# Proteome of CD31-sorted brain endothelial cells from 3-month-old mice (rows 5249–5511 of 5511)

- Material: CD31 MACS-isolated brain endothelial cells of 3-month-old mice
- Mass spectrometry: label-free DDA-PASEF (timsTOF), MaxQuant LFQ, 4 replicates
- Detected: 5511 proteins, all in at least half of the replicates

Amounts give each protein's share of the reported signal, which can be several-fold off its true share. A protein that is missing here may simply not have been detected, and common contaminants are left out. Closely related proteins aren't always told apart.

| gene | protein id | name | amount (ppm) | seen in |
| --- | --- | --- | --- | --- |
| Plek | Q9JHK5 | Pleckstrin | 5 | 2/4 |
| Nptx1 | Q62443 | Neuronal pentraxin-1 | 5 | 4/4 |
| Mrpl30 | Q9D7N6 | Large ribosomal subunit protein uL30m | 5 | 2/4 |
| Ttpal | Q9D3D0 | Alpha-tocopherol transfer protein-like | 5 | 4/4 |
| Mphosph10 | Q810V0 | U3 small nucleolar ribonucleoprotein protein MPP10 | 4.9 | 2/4 |
| Irak4 | Q8R4K2 | Interleukin-1 receptor-associated kinase 4 | 4.9 | 2/4 |
| Tasor | Q69ZR9 | Protein TASOR | 4.9 | 2/4 |
| Ntrk2 | P15209 | BDNF/NT-3 growth factors receptor | 4.9 | 2/4 |
| Dpp8 | Q80YA7 | Dipeptidyl peptidase 8 | 4.9 | 2/4 |
| Dpp9 | Q8BVG4 | Dipeptidyl peptidase 9 | 4.9 | 3/4 |
| Tubgcp4 | Q9D4F8 | Gamma-tubulin complex component 4 | 4.8 | 3/4 |
| Kat6a | Q8BZ21 | Histone acetyltransferase KAT6A | 4.8 | 3/4 |
| Tex2 | Q6ZPJ0 | Testis-expressed protein 2 | 4.8 | 2/4 |
| Rab3il1 | Q8VDV3 | Guanine nucleotide exchange factor for Rab-3A | 4.8 | 2/4 |
| Lpcat4 | Q6NVG1 | Lysophospholipid acyltransferase LPCAT4 | 4.8 | 3/4 |
| Wdr20 | Q9D5R2 | WD repeat-containing protein 20 | 4.7 | 2/4 |
| Lrrk2 | Q5S006 | Leucine-rich repeat serine/threonine-protein kinase 2 | 4.7 | 2/4 |
| Aspa | Q8R3P0 | Aspartoacylase | 4.7 | 4/4 |
| Gsto1 | O09131 | Glutathione S-transferase omega-1 | 4.7 | 4/4 |
| Rab11fip2 | G3XA57 | Rab11 family-interacting protein 2 | 4.7 | 3/4 |
| Heatr3 | Q8BQM4 | HEAT repeat-containing protein 3 | 4.7 | 2/4 |
| Meak7 | Q8K0P3 | MTOR-associated protein MEAK7 | 4.7 | 2/4 |
| Zc2hc1a | Q8BJH1 | Zinc finger C2HC domain-containing protein 1A | 4.6 | 4/4 |
| Rrp1 | P56183 | Ribosomal RNA processing protein 1 homolog A | 4.6 | 2/4 |
| Opcml | G5E8G3 | Opioid binding protein/cell adhesion molecule-like | 4.6 | 4/4 |
| Hebp1 | Q9R257 | Heme-binding protein 1 | 4.6 | 3/4 |
| Prss34 | Q80UR4 | Mast cell protease-11 | 4.6 | 2/4 |
| Arhgap21 | Q6DFV3 | Rho GTPase-activating protein 21 | 4.6 | 4/4 |
| Gprasp2 | Q8BUY8 | G-protein coupled receptor-associated sorting protein 2 | 4.5 | 3/4 |
| Neo1 | P97798 | Neogenin | 4.5 | 4/4 |
| Reep1 | Q8BGH4 | Receptor expression-enhancing protein 1 | 4.5 | 3/4 |
| Mrpl17 | Q9D8P4 | Large ribosomal subunit protein bL17m | 4.5 | 2/4 |
| Folh1 | O35409 | Glutamate carboxypeptidase 2 | 4.5 | 4/4 |
| Adprm | Q99KS6 | Manganese-dependent ADP-ribose/CDP-alcohol diphosphatase | 4.5 | 2/4 |
| Pikfyve | Q9Z1T6 | 1-phosphatidylinositol 3-phosphate 5-kinase | 4.5 | 3/4 |
| Tfb1m | Q8JZM0 | Dimethyladenosine transferase 1, mitochondrial | 4.5 | 2/4 |
| Tmem126b | Q9D1R1 | Complex I assembly factor TMEM126B, mitochondrial | 4.5 | 2/4 |
| Rfc5 | Q9D0F6 | Replication factor C subunit 5 | 4.5 | 2/4 |
| Katnb1 | Q8BG40 | Katanin p80 WD40 repeat-containing subunit B1 | 4.4 | 4/4 |
| Gas7 | Q60780 | Growth arrest-specific protein 7 | 4.4 | 4/4 |
| Pam | P97467 | Peptidyl-glycine alpha-amidating monooxygenase | 4.4 | 4/4 |
| Tars3 | Q8BLY2 | Threonine--tRNA ligase 2, cytoplasmic | 4.4 | 4/4 |
| Qpctl | Q8BH73 | Glutaminyl-peptide cyclotransferase-like protein | 4.4 | 2/4 |
| Nbea | Q9EPN1 | Neurobeachin | 4.4 | 4/4 |
| Coq6 | Q8R1S0 | Ubiquinone biosynthesis monooxygenase COQ6, mitochondrial | 4.4 | 3/4 |
| Slc4a5 | E9Q3M5 | Electrogenic sodium bicarbonate cotransporter 4 | 4.3 | 2/4 |
| Amer2 | Q8CCJ4 | APC membrane recruitment protein 2 | 4.3 | 4/4 |
| Habp4 | Q9JKS5 | Intracellular hyaluronan-binding protein 4 | 4.3 | 4/4 |
| Kcnma1 | Q08460 | Calcium-activated potassium channel subunit alpha-1 | 4.3 | 4/4 |
| Slc1a6 | O35544 | Excitatory amino acid transporter 4 | 4.3 | 2/4 |
| Kiaa0319l | Q8K135 | Dyslexia-associated protein KIAA0319-like protein | 4.3 | 2/4 |
| Epha4 | Q03137 | Ephrin type-A receptor 4 | 4.3 | 4/4 |
| Ubl5 | Q9EPV8 | Ubiquitin-like protein 5 | 4.3 | 2/4 |
| Aplp1 | Q03157 | Amyloid beta precursor like protein 1 | 4.3 | 4/4 |
| Cnn1 | Q08091 | Calponin-1 | 4.3 | 2/4 |
| Aifm3 | Q3TY86 | Apoptosis-inducing factor 3 | 4.2 | 3/4 |
| Snph | Q80U23 | Syntaphilin | 4.2 | 4/4 |
| Syt7 | Q9R0N7 | Synaptotagmin-7 | 4.2 | 4/4 |
| Ppp3cb | P48453 | Serine/threonine-protein phosphatase 2B catalytic subunit beta isoform | 4.2 | 4/4 |
| Heca | Q3V1N5 | Hdc homolog, cell cycle regulator | 4.2 | 2/4 |
| Plxna4 | Q80UG2 | Plexin-A4 | 4.2 | 4/4 |
| Chm | Q9QXG2 | Rab proteins geranylgeranyltransferase component A 1 | 4.1 | 3/4 |
| Adissp | Q9D1K7 | Adipose-secreted signaling protein | 4.1 | 2/4 |
| Arhgap23 | Q69ZH9 | Rho GTPase-activating protein 23 | 4.1 | 2/4 |
| Actr6 | Q9D864 | Actin-related protein 6 | 4.1 | 2/4 |
| Tyw5 | A2RSX7 | tRNA wybutosine-synthesizing protein 5 | 4.1 | 4/4 |
| Rps6kc1 | Q8BLK9 | Ribosomal protein S6 kinase delta-1 | 4 | 3/4 |
| Scai | Q8C8N2 | Protein SCAI | 4 | 4/4 |
| Fgg | Q8VCM7 | Fibrinogen gamma chain | 4 | 2/4 |
| Chlsn | Q9CXL3 | Cholesin | 4 | 2/4 |
| Ttl | P38585 | Tubulin--tyrosine ligase | 3.9 | 2/4 |
| Map4k3 | Q99JP0 | Mitogen-activated protein kinase kinase kinase kinase 3 | 3.9 | 2/4 |
| Adcy8 | P97490 | Adenylate cyclase type 8 | 3.9 | 2/4 |
| Ryr2 | E9Q401 | Ryanodine receptor 2 | 3.9 | 4/4 |
| Mcam | Q8R2Y2 | Cell surface glycoprotein MUC18 | 3.9 | 2/4 |
| Ift172 | Q6VH22 | Intraflagellar transport protein 172 homolog | 3.8 | 2/4 |
| Zfx | P17012 | Zinc finger X-chromosomal protein | 3.8 | 2/4 |
| Kcnj3 | P63250 | G protein-activated inward rectifier potassium channel 1 | 3.8 | 2/4 |
| Bloc1s4 | Q8VED2 | Biogenesis of lysosome-related organelles complex 1 subunit 4 | 3.8 | 2/4 |
| Phyh | O35386 | Phytanoyl-CoA dioxygenase, peroxisomal | 3.8 | 2/4 |
| Nap1l5 | Q9JJF0 | Nucleosome assembly protein 1-like 5 | 3.8 | 4/4 |
| Gpr158 | Q8C419 | Metabotropic glycine receptor | 3.7 | 3/4 |
| Fsd1l | Q8BYN5 | FSD1-like protein | 3.7 | 3/4 |
| Fbxl15 | Q91W61 | F-box/LRR-repeat protein 15 | 3.6 | 3/4 |
| Dgkd | E9PUQ8 | Diacylglycerol kinase delta | 3.6 | 2/4 |
| Fxyd6 | Q9D164 | FXYD domain-containing ion transport regulator 6 | 3.6 | 2/4 |
| Smyd5 | Q3TYX3 | Protein-lysine N-trimethyltransferase SMYD5 | 3.6 | 4/4 |
| Uevld | Q3U1V6 | Ubiquitin-conjugating enzyme E2 variant 3 | 3.6 | 2/4 |
| Ranbp6 | Q8BIV3 | Ran-binding protein 6 | 3.6 | 3/4 |
| Gnaz | O70443 | Guanine nucleotide-binding protein G(z) subunit alpha | 3.5 | 4/4 |
| Grm2 | Q14BI2 | Metabotropic glutamate receptor 2 | 3.5 | 3/4 |
| Spice1 | Q8C804 | Spindle and centriole-associated protein 1 | 3.5 | 2/4 |
| Icmt | Q9EQK7 | Protein-S-isoprenylcysteine O-methyltransferase | 3.5 | 2/4 |
| C2cd5 | Q7TPS5 | C2 domain-containing protein 5 | 3.5 | 2/4 |
| Fam131b | Q3TY60 | Protein FAM131B | 3.4 | 2/4 |
| Ca8 | P28651 | Carbonic anhydrase-related protein | 3.4 | 4/4 |
| Upp1 | P52624 | Uridine phosphorylase 1 | 3.4 | 2/4 |
| Lgi3 | Q8K406 | Leucine-rich repeat LGI family member 3 | 3.4 | 4/4 |
| Dhrs13 | Q5SS80 | Dehydrogenase/reductase SDR family member 13 | 3.3 | 2/4 |
| Tstd3 | Q9D0B5 | Thiosulfate sulfurtransferase/rhodanese-like domain-containing protein 3 | 3.3 | 2/4 |
| Ppm1e | Q80TL0 | Protein phosphatase 1E | 3.3 | 4/4 |
| Mcm6 | P97311 | DNA replication licensing factor MCM6 | 3.2 | 2/4 |
| Tsc2 | Q61037 | Tuberin | 3.2 | 4/4 |
| Cttnbp2 | B9EJA2 | Cortactin-binding protein 2 | 3.2 | 4/4 |
| Ptprz1 | B9EKR1 | Receptor-type tyrosine-protein phosphatase zeta | 3.2 | 4/4 |
| Armt1 | A6H630 | Damage-control phosphatase ARMT1 | 3.2 | 4/4 |
| Etfrf1 | Q91V16 | Electron transfer flavoprotein regulatory factor 1 | 3.1 | 2/4 |
| Yrdc | Q3U5F4 | Threonylcarbamoyl-AMP synthase | 3.1 | 2/4 |
| Haghl | Q9DB32 | Hydroxyacylglutathione hydrolase-like protein | 3.1 | 4/4 |
| Tmtc4 | Q8BG19 | Protein O-mannosyl-transferase TMTC4 | 3.1 | 2/4 |
| Cyp4f13 | Q99N19 | Cytochrome P450 CYP4F13 | 3 | 2/4 |
| Snx13 | Q6PHS6 | Sorting nexin-13 | 3 | 2/4 |
| Pmm1 | O35621 | Phosphomannomutase 1 | 3 | 3/4 |
| Cldn11 | Q60771 | Claudin-11 | 3 | 2/4 |
| Scg2 | Q03517 | Secretogranin-2 | 3 | 2/4 |
| Hmg20a | Q9DC33 | High mobility group protein 20A | 3 | 2/4 |
| Wasf3 | Q8VHI6 | Actin-binding protein WASF3 | 3 | 3/4 |
| Aldh16a1 | Q571I9 | Aldehyde dehydrogenase family 16 member A1 | 3 | 2/4 |
| Cep135 | Q6P5D4 | Centrosomal protein of 135 kDa | 3 | 3/4 |
| Mlkl | Q9D2Y4 | Mixed lineage kinase domain-like protein | 3 | 2/4 |
| Tctn3 | Q8R2Q6 | Tectonic-3 | 2.9 | 2/4 |
| Fbxo28 | Q8BIG4 | F-box only protein 28 | 2.9 | 2/4 |
| Polb | Q8K409 | DNA polymerase beta | 2.9 | 2/4 |
| Tmem35a | Q9D328 | Novel acetylcholine receptor chaperone | 2.8 | 2/4 |
| Ttc39b | Q8BYY4 | Tetratricopeptide repeat protein 39B | 2.8 | 2/4 |
| Sgsm1 | Q8BPQ7 | Small G protein signaling modulator 1 | 2.8 | 4/4 |
| Dlg4 | Q62108 | Disks large homolog 4 | 2.8 | 4/4 |
| Gria4 | Q9Z2W8 | Glutamate receptor 4 | 2.8 | 4/4 |
| Slc2a13 | Q3UHK1 | Proton myo-inositol cotransporter | 2.8 | 2/4 |
| Celf4 | Q7TSY6 | CUGBP Elav-like family member 4 | 2.8 | 2/4 |
| Erc2 | Q6PH08 | ERC protein 2 | 2.7 | 4/4 |
| Dgkb | Q6NS52 | Diacylglycerol kinase beta | 2.7 | 4/4 |
| Pex6 | Q99LC9 | Peroxisomal ATPase PEX6 | 2.7 | 2/4 |
| Lipt2 | Q9D009 | Octanoyl-[acyl-carrier-protein]:protein N-octanoyltransferase LIPT2, mitochondrial | 2.7 | 2/4 |
| Tmem231 | Q3U284 | Transmembrane protein 231 | 2.7 | 2/4 |
| Micu3 | Q9CTY5 | Calcium uptake protein 3, mitochondrial | 2.6 | 4/4 |
| Ranbp10 | Q6VN19 | Ran-binding protein 10 | 2.6 | 2/4 |
| Ift25 | Q9D6H2 | Intraflagellar transport protein 25 homolog | 2.6 | 2/4 |
| Nrxn1 | Q9CS84 | Neurexin-1 | 2.6 | 4/4 |
| Asns | Q61024 | Asparagine synthetase [glutamine-hydrolyzing] | 2.6 | 4/4 |
| Atat1 | Q8K341 | Alpha-tubulin N-acetyltransferase 1 | 2.6 | 2/4 |
| Sh3bp5l | Q99LH9 | SH3 domain-binding protein 5-like | 2.6 | 2/4 |
| Ocrl | Q6NVF0 | Inositol polyphosphate 5-phosphatase OCRL | 2.6 | 4/4 |
| Shank1 | D3YZU1 | SH3 and multiple ankyrin repeat domains protein 1 | 2.6 | 3/4 |
| Adgrb1 | Q3UHD1 | Adhesion G protein-coupled receptor B1 | 2.6 | 2/4 |
| Ap3s2 | Q8BSZ2 | AP-3 complex subunit sigma-2 | 2.6 | 2/4 |
| Foxo3 | Q9WVH4 | Forkhead box protein O3 | 2.6 | 2/4 |
| Sik3 | Q6P4S6 | Serine/threonine-protein kinase SIK3 | 2.5 | 4/4 |
| Pde4b | B1AWC9 | Phosphodiesterase | 2.5 | 4/4 |
| Coq10b | Q3THF9 | Coenzyme Q-binding protein COQ10 homolog B, mitochondrial | 2.5 | 2/4 |
| Kcna1 | P16388 | Potassium voltage-gated channel subfamily A member 1 | 2.5 | 2/4 |
| Pwp1 | Q99LL5 | Periodic tryptophan protein 1 homolog | 2.5 | 2/4 |
| Gga3 | Q8BMI3 | ADP-ribosylation factor-binding protein GGA3 | 2.5 | 4/4 |
| Sptbn4 | E9PX29 | Spectrin beta chain | 2.5 | 4/4 |
| Penk | P22005 | Proenkephalin-A | 2.4 | 2/4 |
| Bod1 | Q5SQY2 | Biorientation of chromosomes in cell division protein 1 | 2.4 | 2/4 |
| Prelp | Q9JK53 | Prolargin | 2.4 | 2/4 |
| Rasal1 | Q9Z268 | RasGAP-activating-like protein 1 | 2.4 | 4/4 |
| Hdac4 | Q6NZM9 | Histone deacetylase 4 | 2.3 | 2/4 |
| Vps9d1 | Q8C190 | VPS9 domain-containing protein 1 | 2.3 | 2/4 |
| Srgap3 | Q812A2 | SLIT-ROBO Rho GTPase-activating protein 3 | 2.3 | 4/4 |
| Gna12 | P27600 | Guanine nucleotide-binding protein subunit alpha-12 | 2.3 | 2/4 |
| Dclk2 | Q6PGN3 | Serine/threonine-protein kinase DCLK2 | 2.3 | 3/4 |
| Tmem178a | Q9CZ16 | Transmembrane protein 178A | 2.3 | 2/4 |
| Clstn3 | Q99JH7 | Calsyntenin-3 | 2.3 | 2/4 |
| Pnpla7 | A2AJ88 | Patatin-like phospholipase domain-containing protein 7 | 2.3 | 2/4 |
| Nmt2 | O70311 | Glycylpeptide N-tetradecanoyltransferase 2 | 2.2 | 4/4 |
| Arl5a | Q80ZU0 | ADP-ribosylation factor-like protein 5A | 2.2 | 2/4 |
| Als2 | Q920R0 | Alsin | 2.2 | 3/4 |
| Ptk2b | Q9QVP9 | Protein-tyrosine kinase 2-beta | 2.2 | 4/4 |
| Slc7a11 | Q9WTR6 | Cystine/glutamate transporter | 2.2 | 2/4 |
| Mark1 | Q8VHJ5 | Serine/threonine-protein kinase MARK1 | 2.2 | 4/4 |
| Shprh | Q7TPQ3 | E3 ubiquitin-protein ligase SHPRH | 2.2 | 2/4 |
| Hapln4 | Q80WM4 | Hyaluronan and proteoglycan link protein 4 | 2.2 | 2/4 |
| Mical3 | Q8CJ19 | [F-actin]-monooxygenase MICAL3 | 2.2 | 4/4 |
| Gtf2h4 | O70422 | General transcription factor IIH subunit 4 | 2.2 | 2/4 |
| Evi5l | H3BKQ3 | Ecotropic viral integration site 5 like | 2.2 | 4/4 |
| Dgki | D3YWQ0 | Diacylglycerol kinase iota | 2.2 | 2/4 |
| Nrxn3 | Q6P9K9 | Neurexin-3 | 2.2 | 2/4 |
| Tmsb15b1 | A2AF33 | Thymosin beta | 2.1 | 2/4 |
| Ajm1 | A2AJA9 | Apical junction component 1 homolog | 2.1 | 3/4 |
| Pnma8b | G3X9N3 | PNMA family member 8B | 2.1 | 3/4 |
| Ankrd34a | B2RW11 | Ankyrin repeat domain 34A | 2.1 | 2/4 |
| Tsc1 | Q9EP53 | Hamartin | 2.1 | 4/4 |
| Stxbp6 | Q8R3T5 | Syntaxin-binding protein 6 | 2 | 2/4 |
| Ap3m2 | Q8R2R9 | AP-3 complex subunit mu-2 | 2 | 4/4 |
| Pla2g6 | P97819 | 85/88 kDa calcium-independent phospholipase A2 | 2 | 2/4 |
| Grm1 | P97772 | Metabotropic glutamate receptor 1 | 1.9 | 4/4 |
| Irgq | Q8VIM9 | Immunity-related GTPase family Q protein | 1.9 | 2/4 |
| Cpeb2 | Q812E0 | Cytoplasmic polyadenylation element-binding protein 2 | 1.9 | 2/4 |
| Ablim2 | Q8BL65 | Actin-binding LIM protein 2 | 1.9 | 3/4 |
| Camk4 | P08414 | Calcium/calmodulin-dependent protein kinase type IV | 1.9 | 4/4 |
| Adcy5 | P84309 | Adenylate cyclase type 5 | 1.9 | 4/4 |
| Reps1 | O54916 | RalBP1-associated Eps domain-containing protein 1 | 1.8 | 4/4 |
| Grik2 | P39087 | Glutamate receptor ionotropic, kainate 2 | 1.8 | 2/4 |
| Smg6 | P61406 | Telomerase-binding protein EST1A | 1.8 | 2/4 |
| Gprasp1 | Q5U4C1 | G-protein coupled receptor-associated sorting protein 1 | 1.8 | 2/4 |
| Ogfod1 | Q3U0K8 | Prolyl 3-hydroxylase OGFOD1 | 1.8 | 2/4 |
| Pip5k1c | O70161 | Phosphatidylinositol 4-phosphate 5-kinase type-1 gamma | 1.8 | 4/4 |
| Rnf126 | Q91YL2 | E3 ubiquitin-protein ligase RNF126 | 1.8 | 2/4 |
| Cyp46a1 | Q9WVK8 | Cholesterol 24-hydroxylase | 1.8 | 4/4 |
| Stx17 | Q9D0I4 | Syntaxin-17 | 1.7 | 2/4 |
| Atg2b | Q80XK6 | Autophagy-related protein 2 homolog B | 1.7 | 3/4 |
| Camsap3 | Q80VC9 | Calmodulin-regulated spectrin-associated protein 3 | 1.7 | 2/4 |
| Gpsm1 | Q6IR34 | G-protein-signaling modulator 1 | 1.7 | 3/4 |
| Elmod1 | Q3V1U8 | ELMO domain-containing protein 1 | 1.7 | 2/4 |
| Plcl2 | Q8K394 | Inactive phospholipase C-like protein 2 | 1.6 | 2/4 |
| Ptpn5 | P54830 | Tyrosine-protein phosphatase non-receptor type 5 | 1.6 | 2/4 |
| Apbb1 | Q9QXJ1 | Amyloid beta precursor protein binding family B member 1 | 1.6 | 2/4 |
| Lingo1 | Q9D1T0 | Leucine-rich repeat and immunoglobulin-like domain-containing nogo receptor-interacting protein 1 | 1.6 | 2/4 |
| Serpinb8 | O08800 | Serpin B8 | 1.6 | 2/4 |
| Stxbp5 | Q8K400 | Syntaxin-binding protein 5 | 1.6 | 4/4 |
| Apc | Q61315 | Adenomatous polyposis coli protein | 1.6 | 3/4 |
| Cntnap2 | Q9CPW0 | Contactin-associated protein-like 2 | 1.5 | 2/4 |
| Lrsam1 | Q80ZI6 | E3 ubiquitin-protein ligase LRSAM1 | 1.4 | 2/4 |
| Gpt | Q8QZR5 | Alanine aminotransferase 1 | 1.4 | 2/4 |
| Eif1b | Q9CXU9 | Eukaryotic translation initiation factor 1b | 1.3 | 2/4 |
| Snx30 | Q8CE50 | Sorting nexin-30 | 1.3 | 2/4 |
| Lsamp | Q8BLK3 | Limbic system-associated membrane protein | 1.3 | 2/4 |
| Shank2 | Q80Z38 | SH3 and multiple ankyrin repeat domains protein 2 | 1.3 | 3/4 |
| Ppip5k1 | A2ARP1 | Inositol hexakisphosphate and diphosphoinositol-pentakisphosphate kinase 1 | 1.3 | 2/4 |
| Lama3 | Q61789 | Laminin subunit alpha-3 | 1.3 | 2/4 |
| Gng4 | P50153 | Guanine nucleotide-binding protein G(I)/G(S)/G(O) subunit gamma-4 | 1.3 | 2/4 |
| Fam241b | Q9D882 | Protein FAM241B | 1.3 | 2/4 |
| Rgs14 | P97492 | Regulator of G-protein signaling 14 | 1.2 | 2/4 |
| Rgs7bp | Q8BQP9 | Regulator of G-protein signaling 7-binding protein | 1.2 | 2/4 |
| Agap2 | Q3UHD9 | Arf-GAP with GTPase, ANK repeat and PH domain-containing protein 2 | 1.2 | 4/4 |
| Grin1 | P35438 | Glutamate receptor ionotropic, NMDA 1 | 1.2 | 2/4 |
| Camk1d | Q8BW96 | Calcium/calmodulin-dependent protein kinase type 1D | 1.2 | 2/4 |
| Cdk14 | O35495 | Cyclin-dependent kinase 14 | 1.2 | 3/4 |
| Sdsl | Q8R238 | Serine dehydratase-like | 1.2 | 2/4 |
| Map3k5 | O35099 | Mitogen-activated protein kinase kinase kinase 5 | 1.1 | 2/4 |
| Sgtb | Q8VD33 | Small glutamine-rich tetratricopeptide repeat-containing protein beta | 1.1 | 2/4 |
| Plxna1 | P70206 | Plexin-A1 | 1.1 | 4/4 |
| Plch2 | A2AP18 | 1-phosphatidylinositol 4,5-bisphosphate phosphodiesterase eta-2 | 1.1 | 2/4 |
| Kctd16 | Q5DTY9 | BTB/POZ domain-containing protein KCTD16 | 1.1 | 2/4 |
| Kalrn | A2CG49 | Kalirin | 1.1 | 4/4 |
| Kank1 | E9Q238 | KN motif and ankyrin repeat domains 1 | 1 | 2/4 |
| Frrs1l | B1AXV0 | DOMON domain-containing protein FRRS1L | 0.98 | 2/4 |
| Q9D9H8 | Q9D9H8 | Mitochondrial protein C2orf69 homolog | 0.91 | 2/4 |
| Slc6a5 | Q761V0 | Sodium- and chloride-dependent glycine transporter 2 | 0.87 | 3/4 |
| Trim46 | Q7TNM2 | Tripartite motif-containing protein 46 | 0.87 | 2/4 |
| Scn1b | P97952 | Sodium channel regulatory subunit beta-1 | 0.87 | 2/4 |
| Camkk2 | Q8C078 | Calcium/calmodulin-dependent protein kinase kinase 2 | 0.85 | 3/4 |
| Spag1 | Q80ZX8 | Sperm-associated antigen 1 | 0.84 | 3/4 |
| Magi2 | Q9WVQ1 | Membrane-associated guanylate kinase, WW and PDZ domain-containing protein 2 | 0.84 | 3/4 |
| Stxbp5l | Q5DQR4 | Syntaxin-binding protein 5-like | 0.84 | 3/4 |
| Notch2 | O35516 | Neurogenic locus notch homolog protein 2 | 0.81 | 2/4 |
| Grm4 | Q68EF4 | Metabotropic glutamate receptor 4 | 0.76 | 2/4 |
| Rab39b | Q8BHC1 | Ras-related protein Rab-39B | 0.73 | 2/4 |
| Bcr | Q6PAJ1 | Breakpoint cluster region protein | 0.73 | 4/4 |
| Arhgap32 | Q811P8 | Rho GTPase-activating protein 32 | 0.66 | 3/4 |
| Ttc3 | O88196 | E3 ubiquitin-protein ligase TTC3 | 0.66 | 2/4 |
| Mtmr7 | Q9Z2C9 | Phosphatidylinositol-3-phosphate phosphatase MTMR7 | 0.65 | 2/4 |
| Mtcl3 | Q6NZL0 | Microtubule cross-linking factor 3 | 0.61 | 4/4 |
| Nrxn2 | E9Q7X7 | Neurexin-2 | 0.6 | 2/4 |
| Cit | P49025 | Citron Rho-interacting kinase | 0.6 | 2/4 |
| Plppr4 | Q7TME0 | Phospholipid phosphatase-related protein type 4 | 0.6 | 2/4 |
| Cpne4 | Q8BLR2 | Copine-4 | 0.58 | 2/4 |
| Tenm4 | Q3UHK6 | Teneurin-4 | 0.54 | 2/4 |
| Bltp3b | A2RSJ4 | Bridge-like lipid transfer protein family member 3B | 0.5 | 2/4 |
| Lama1 | P19137 | Laminin subunit alpha-1 | 0.35 | 4/4 |
| Adgrl3 | Q80TS3 | Adhesion G protein-coupled receptor L3 | 0.32 | 2/4 |